Title: rpl3801, Large ribosomal subunit protein eL38A, Schizosaccharomyces pombe

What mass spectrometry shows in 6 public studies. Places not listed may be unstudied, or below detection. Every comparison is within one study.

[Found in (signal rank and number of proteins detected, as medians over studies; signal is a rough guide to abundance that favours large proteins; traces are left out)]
- cultured cells — no. 460 of 2400 (4 studies, 290 to 1000)

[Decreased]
- phosphate-free medium for 4 h vs before starvation [Schizosaccharomyces pombe whole-cell lysates]: 1.5×
- phosphate-free medium for 8 h vs before starvation [Schizosaccharomyces pombe whole-cell lysates]: 2.5×
- phosphate-free medium for 12 h vs before starvation [Schizosaccharomyces pombe whole-cell lysates]: 3.4×
- phosphate-free medium for 24 h vs before starvation [Schizosaccharomyces pombe whole-cell lysates]: 4.1×
- phosphate starvation for 12 h vs phosphate-replete medium [culture medium of Schizosaccharomyces pombe cells grown in defined synthetic medium for 12 h]: 1.7× (n=3)